Bos taurus Phospholipid phosphatase 3 (PLPP3)

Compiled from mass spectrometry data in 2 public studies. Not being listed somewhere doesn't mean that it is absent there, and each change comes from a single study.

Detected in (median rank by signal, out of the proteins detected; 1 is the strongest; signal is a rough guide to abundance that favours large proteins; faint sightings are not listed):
  arcuate nucleus; rank 2200 of 4300 (1 study)
  myoblasts; rank 2400 of 4800 (1 study)

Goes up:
  primary bovine myoblast lines derived from skeletal muscle and expanded in culture | conventional differentiation medium vs undifferentiated myoblasts in myoblast medium | 1.7× (n=2)